# murF – D-ALANYL-D-ALANINE-ADDING ENZYME in Helicobacter pylori

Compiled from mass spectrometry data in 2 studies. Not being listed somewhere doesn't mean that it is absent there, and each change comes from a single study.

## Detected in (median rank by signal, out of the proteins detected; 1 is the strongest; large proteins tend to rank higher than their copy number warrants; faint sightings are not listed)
- cultured cells [rank 1100 of 2800 (1 study)]

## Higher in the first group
- shaving supernatant of live Helicobacter pylori strain J99 cells | trypsin shaving vs no trypsin, 10 min, unfixed cells | quantified only in trypsin 10 min (n=4)
- shaving supernatant of live Helicobacter pylori strain J99 cells | trypsin shaving vs no trypsin, 20 min, unfixed cells | quantified only in trypsin 20 min (n=4)
- shaving supernatant of live Helicobacter pylori strain J99 cells | trypsin shaving vs no trypsin, 30 min, unfixed cells | quantified only in trypsin 30 min (n=4)